MSRB2, Methionine-R-sulfoxide reductase B2, mitochondrial in Homo sapiens [Q9Y3D2] (entries 1 to 162 of 325)

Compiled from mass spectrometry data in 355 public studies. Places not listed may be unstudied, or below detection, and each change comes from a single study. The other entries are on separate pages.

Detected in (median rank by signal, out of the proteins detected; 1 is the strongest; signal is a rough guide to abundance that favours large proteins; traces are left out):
head and neck squamous cell carcinoma tumor | #760 of 9200 (1 study)
occipital artery | #780 of 4200 (1 study)
motor cortex | #670 of 3000 (1 study)
heart | #810 of 3100 (4 studies, 220 to 1300)
left ventricle | #1100 of 5000 (5 studies, 660 to 2400)
temporal artery | #1000 of 4200 (1 study)
right atrium | #1200 of 5200 (2 studies, 1000 to 1300)
left atrium | #1200 of 5300 (1 study)
left atrial appendage | #790 of 2200 (1 study)
LGG275 astrocytoma cells | #1300 of 5300 (1 study)
myocardium | #950 of 2800 (1 study)
heart left ventricle | #1300 of 4300 (4 studies, 1000 to 1700)
IMR-90 cells | #1800 of 7500 (1 study)
interventricular septum | #1600 of 5400 (1 study)
AMO-1 cells | #1700 of 5300 (1 study)
skeletal muscle | #1300 of 2700 (7 studies, 670 to 3000)
cultured adipocytes | #1900 of 6000 (1 study)
mammary xenograft tumor (Homo sapiens with Mus musculus) | #2300 of 8100 (1 study)
iPSC-derived cardiomyocytes | #2300 of 8500 (2 studies, 1700 to 2900)
LNCaP cells | #2100 of 6600 (3 studies, 1900 to 3600)
SK-N-BE(2) cells | #2100 of 6800 (2 studies, 1600 to 2700)
induced hepatocytes | #2000 of 5900 (1 study)
mobilized peripheral blood CD34+ cells | #2400 of 8300 (1 study)
22Rv1 cells | #2100 of 6000 (5 studies, 1400 to 3800)
granulosa cells | #1800 of 4600 (2 studies, 1200 to 2400)
subcutaneous adipose tissue | #1900 of 4800 (2 studies, 1700 to 2100)
right atrial appendage | #1700 of 3900 (1 study)
kidney tubules | #2000 of 5000 (1 study)
right ventricle myocardium | #1500 of 2600 (1 study)
mesangial cells | #2500 of 6800 (1 study)
jejunal enterocytes | #2400 of 6200 (1 study)
pericytes (Homo sapiens with Human immunodeficiency virus 1 with Severe acute respiratory syndrome coronavirus 2) | #2500 of 6500 (1 study)
Huh7 cells (Homo sapiens with SARS coronavirus) | #2500 of 6500 (1 study)
OCI-AML3 cells | #1700 of 2900 (1 study)
primary hepatocytes | #2300 of 5400 (2 studies, 2200 to 2400)
pericytes (Homo sapiens with Severe acute respiratory syndrome coronavirus 2) | #2600 of 6500 (1 study)
soleus muscle | #2200 of 4700 (2 studies, 2000 to 2400)
iPSC-derived macrophages | #2300 of 5300 (1 study)
NCI-H660 cells | #3100 of 9500 (1 study)
MCF-7 cells | #2600 of 6500 (18 studies, middle half 2500 to 3000)
colorectal tumor | #3300 of 10000 (1 study)
liver | #2300 of 4700 (13 studies, middle half 1900 to 2500)
leukemic stem/progenitor cells | #3000 of 7800 (1 study)
brain | #2500 of 5500 (2 studies, 1700 to 3200)
breast tumor | #2400 of 4700 (4 studies, 2200 to 4700)
neutrophils | #1700 of 2500 (1 study)
left ventricle myocardium | #1900 of 2800 (1 study)
mammary epithelial and breast cancer cell lines | #2300 of 4300 (1 study)
hepatocytes | #2300 of 4100 (7 studies, 1500 to 2500)
induced neurons | #3100 of 7600 (3 studies, 1700 to 5000)
pancreatic cancer cell lines | #2100 of 3500 (1 study)
hippocampus | #2500 of 4700 (2 studies, 2000 to 2900)
skin tumor | #2900 of 6500 (1 study)
hepatocyte spheroids | #2000 of 3100 (2 studies, 2000 to 2100)
colorectal adenoma | #2600 of 5200 (2 studies, 2500 to 2700)
THP-1 cells | #2800 of 6100 (6 studies, 2400 to 3800)
BE(2)-C cells | #3100 of 7400 (1 study)
skin fibroblasts | #2600 of 5000 (4 studies, 1200 to 3000)
colon goblet cells | #3000 of 6800 (1 study)
N/TERT-1 keratinocytes | #3000 of 6900 (1 study)
A2780 cells | #3200 of 7600 (2 studies, 3100 to 3400)
luminal progenitor cells | #2800 of 5800 (1 study)
SK-N-SH cells (Homo sapiens with Severe acute respiratory syndrome coronavirus 2) | #2500 of 4600 (1 study)
adrenal gland | #3100 of 6900 (2 studies, 2700 to 3500)
cerebral cortex | #2800 of 5600 (3 studies, 2800 to 3000)
medulla oblongata | #2000 of 2900 (1 study)
ovarian tumor | #3600 of 8900 (1 study)
THP-1 macrophages | #2900 of 5600 (1 study)
BT-474 cells | #3400 of 8000 (2 studies, 2000 to 4800)
SH-SY5Y cells | #3300 of 7500 (11 studies, middle half 2400 to 4100)
cardiac organoids | #2800 of 5200 (2 studies, 2600 to 2900)
hepatocyte-like cells | #2200 of 3300 (1 study)
pericytes | #3100 of 6500 (1 study)
mesenchymal stem cells | #3300 of 7200 (2 studies, 2000 to 4500)
CA1 region of hippocampus | #2800 of 5300 (1 study)
dermal fibroblasts | #3000 of 5900 (3 studies, 1500 to 3600)
H460 cells | #3200 of 6500 (1 study)
kidney tubulointerstitium | #3200 of 6800 (1 study)
GAMG cells | #3200 of 6600 (1 study)
Mast97 cells | #3700 of 8700 (1 study)
AML cells | #3200 of 6300 (2 studies, 2300 to 4000)
HT-29 cells | #3900 of 9400 (2 studies, 3400 to 4400)
Jurkat cells | #3600 of 8000 (2 studies, 2500 to 4700)
liver metastasis | #3400 of 7000 (1 study)
jejunal mucosa | #3200 of 6400 (1 study)
colon | #3100 of 5800 (2 studies, 2000 to 4200)
kidney | #3200 of 6400 (1 study)
prostate cancer cells | #4000 of 9600 (1 study)
MDA-MB-231 cells | #3400 of 7000 (7 studies, 2300 to 4900)
D283 Med cells | #4000 of 9600 (1 study)
A549 cells (Homo sapiens with Influenza A virus) | #3900 of 8800 (2 studies, 3800 to 3900)
cerebral organoids | #3400 of 6800 (2 studies)
LS180 cells | #4400 of 11000 (1 study)
iPSC-derived neural cells | #3800 of 8300 (1 study)
embryonic stem cells | #4000 of 9000 (3 studies, 3600 to 5200)
frontal cortex | #2700 of 4100 (3 studies, 2500 to 3200)
bone marrow plasma cells | #3000 of 4900 (2 studies, 2100 to 3800)
transplanted colon organoids | #3500 of 6700 (1 study)
anterior lens capsule | #3100 of 5500 (1 study)
VL-17A cells | #3300 of 6100 (1 study)
synovial membrane | #3600 of 7000 (1 study)
HUVEC | #4000 of 8500 (3 studies, 3000 to 5600)
synovial fibroblasts | #3300 of 6000 (1 study)
K029A cells | #3500 of 6600 (1 study)
MOLM-13 cells | #2700 of 3800 (1 study)
MFM223 and MDA-MB-231 cells | #3600 of 6900 (1 study)
acute myeloid leukemia cells | #2900 of 4300 (1 study)
MAST109 cells | #4100 of 8700 (1 study)
KURAMOCHI cells | #3100 of 5100 (1 study)
cholangiocytes | #3800 of 7500 (1 study)
iPSC-derived cardiac cells | #3600 of 6800 (1 study)
MRC-5 cells | #3400 of 5900 (1 study)
CD34+ hematopoietic stem/progenitor cells | #3700 of 7000 (1 study)
iPSC-derived retinal pigment epithelium | #3900 of 7600 (1 study)
choroid plexus organoids | #3500 of 6300 (1 study)
thoracic aorta | #3700 of 6800 (1 study)
OVSAHO cells | #3200 of 5000 (1 study)
Huh7 cells | #3800 of 7000 (4 studies, 3100 to 4100)
kidney cortex | #3600 of 6200 (1 study)
low-grade serous ovarian carcinoma cell lines | #3400 of 5500 (1 study)
A-498 cells | #3900 of 7400 (1 study)
A549 cells | #4000 of 7500 (10 studies, middle half 3200 to 4400)
iPSC-derived dopaminergic neurons | #4300 of 8800 (1 study)
keratinocytes | #3300 of 4900 (1 study)
NCI-H292 cells | #3600 of 6000 (1 study)
Kasumi-1 cells | #3100 of 4500 (1 study)
colon cancer cells | #3600 of 6100 (1 study)
LS174T cells | #3600 of 6000 (1 study)
OPM-2 cells | #4200 of 8100 (1 study)
LP-1 cells | #4200 of 8100 (1 study)
CD4+ T cells | #4100 of 7700 (2 studies, 3700 to 4500)
AsPC-1 cells | #3400 of 5300 (2 studies, 2600 to 4200)
HFFF2 cells | #3900 of 6700 (1 study)
medulloblastoma | #4300 of 8200 (1 study)
SK-MEL-239 cells | #3300 of 4700 (1 study)
lung adenocarcinoma cells | #4000 of 7100 (2 studies, 2600 to 5400)
astrocytes (Homo sapiens with Human immunodeficiency virus 1 with Severe acute respiratory syndrome coronavirus 2) | #3600 of 5600 (1 study)
medulloblastoma tumor | #4400 of 8300 (1 study)
MRC-5 cells (Homo sapiens with Simian adenovirus Y25 with Severe acute respiratory syndrome coronavirus 2) | #3700 of 5900 (1 study)
Huh7 cells (Homo sapiens with MERS coronavirus) | #4000 of 6900 (1 study)
KCNR cells | #4500 of 8700 (1 study)
iPSC-derived endothelial cells | #4000 of 6700 (1 study)
H441 cells | #4200 of 7700 (2 studies, 3500 to 5000)
neural progenitor cells | #4200 of 7500 (2 studies, 4100 to 4300)
lung | #4800 of 9800 (2 studies, 4600 to 5000)
gingival fibroblasts (Homo sapiens with Human alphaherpesvirus 1) | #3500 of 5200 (1 study)
MCF10A cells | #4100 of 7200 (3 studies, 2700 to 4300)
iPSC-derived microglia | #3900 of 6500 (1 study)
K562 cells | #4300 of 7800 (4 studies, 1500 to 4900)
PC-3 cells | #4300 of 7900 (2 studies, 3200 to 5500)
retinal pigment epithelium | #4100 of 7100 (1 study)
microglia | #4200 of 7200 (1 study)
HEK293 cells | #4100 of 6900 (10 studies, middle half 2400 to 5600)
iPSC-derived neurons | #4100 of 6900 (3 studies, 3900 to 4300)
foreskin fibroblasts | #4200 of 7200 (1 study)
HEK293T cells | #4200 of 7200 (11 studies, middle half 3000 to 4600)
jejunal enteroids | #4100 of 6700 (1 study)
lentoid bodies | #4600 of 8700 (1 study)
SW480 cells | #4700 of 8800 (2 studies, 3500 to 5800)
BT-20 cells | #4500 of 8100 (1 study)
SU.86.86 cells | #4400 of 7900 (1 study)
astrocytes (Homo sapiens with Severe acute respiratory syndrome coronavirus 2) | #3700 of 5600 (1 study)